# EXO70H7 (Exocyst subunit Exo70 family protein) in Arabidopsis thaliana

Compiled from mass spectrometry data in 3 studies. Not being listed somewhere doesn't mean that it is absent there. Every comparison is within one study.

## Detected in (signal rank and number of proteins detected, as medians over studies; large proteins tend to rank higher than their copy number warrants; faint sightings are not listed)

- seedling	#4300 of 6800 (1 study)
- whole plant	#5500 of 10000 (1 study)

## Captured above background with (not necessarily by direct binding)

- anti-GFP pull-downs from leaves of adult Arabidopsis thaliana plants inoculated with Pseudomonas syringae pv. tomato DC3000 hrcC-; YFP-RH3 pull-down vs untransformed control, Pst DC3000 hrcC- inoculated: 3.3-fold (n=3)